# Arabidopsis thaliana At5g64830 (Programmed cell death protein 2 C-terminal domain-containing protein) [AT5G64830]

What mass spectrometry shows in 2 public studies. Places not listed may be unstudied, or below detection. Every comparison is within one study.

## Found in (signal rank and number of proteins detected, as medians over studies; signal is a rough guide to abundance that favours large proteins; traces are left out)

  seedling; #3500 of 6100 (1 study)

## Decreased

  carbon starvation vs control with carbon [Arabidopsis thaliana Col-0 plants]: 2x (n=4)
  nitrogen starvation vs control with nitrogen [Arabidopsis thaliana Col-0 plants]: 2.1x (n=4)
  carbon starvation vs control with carbon, in atg5 knockout [Arabidopsis thaliana plants]: 1.7x (n=4)
  nitrogen starvation vs control with nitrogen, in atg5 knockout [Arabidopsis thaliana plants]: 2.4x (n=4); this study has 3 more such comparisons